Title: UQCR-C2 (AT02348p), Drosophila melanogaster

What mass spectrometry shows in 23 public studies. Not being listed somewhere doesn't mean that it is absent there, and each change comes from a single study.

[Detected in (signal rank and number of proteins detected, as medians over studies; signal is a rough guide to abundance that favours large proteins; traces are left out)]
flight muscle — rank 20 of 2200 (1 study)
testis — rank 43 of 5700 (1 study)
whole body — rank 42 of 4300 (2 studies, 30 to 54)
head — rank 69 of 5300 (3 studies, 39 to 86)
female reproductive tract — rank 72 of 1700 (1 study)
midgut — rank 74 of 1400 (3 studies, 47 to 97)
prepupa — rank 230 of 6900 (1 study)
larva — rank 220 of 5100 (2 studies, 140 to 300)
trachea — rank 84 of 700 (1 study)
male accessory gland — rank 140 of 1500 (1 study)
S2R+ cells — rank 450 of 4200 (1 study)
embryo — rank 330 of 1600 (1 study)
S2 cells — rank 830 of 1400 (1 study)

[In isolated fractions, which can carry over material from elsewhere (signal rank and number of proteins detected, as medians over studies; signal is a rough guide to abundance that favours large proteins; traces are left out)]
Kc167 cells, nucleus — rank 45 of 3600 (1 study)
brain, mitochondria — rank 48 of 2000 (1 study)
L2-4 cells, final pellet — rank 140 of 3300 (1 study)
L2-4 cells, membranes — rank 160 of 3900 (1 study)
L2-4 cells, soluble nuclear extract — rank 180 of 3800 (1 study)
S2 cells, lipid droplets — rank 250 of 4100 (1 study)
L2-4 cells, chromatin — rank 310 of 3400 (1 study)
embryo, nucleus — rank 460 of 3600 (1 study)
L2-4 cells, cytoplasm — rank 600 of 3300 (1 study)

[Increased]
dissected guts of adult male Drosophila melanogaster | P. entomophila infection (6 h) vs uninfected | 1.8× (n=5)
dissected guts of adult male Drosophila melanogaster | P. entomophila infection (16 h) vs uninfected | 2× (n=5)
dissected guts of adult female Drosophila melanogaster | P. entomophila infection (16 h) vs uninfected | 2.3× (n=5)

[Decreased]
indirect flight muscles of adult Drosophila melanogaster | salm knockdown vs wild type | 2.9× (n=2)

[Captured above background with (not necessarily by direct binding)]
NeutrAvidin pull-downs of biotinylated proteins from fat body of Drosophila melanogaster larvae 6 h after wing imaginal disc ablation | Golgi Mgat2-TurboID vs cytosolic V5-TurboID labeling | 2.1× (n=3)
GFP-trap pull-downs from Drosophila S2R+ cells | Myc-GFP-Hakai long pull-down vs Myc-GFP alone | quantified only in Hakai long (n=2)
GFP-trap pull-downs from Drosophila S2R+ cells | Myc-GFP-Hakai short pull-down vs Myc-GFP alone | quantified only in Hakai short (n=2)

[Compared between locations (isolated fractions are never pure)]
Drosophila melanogaster | jump muscle vs flight muscle | 10× lower (n=2)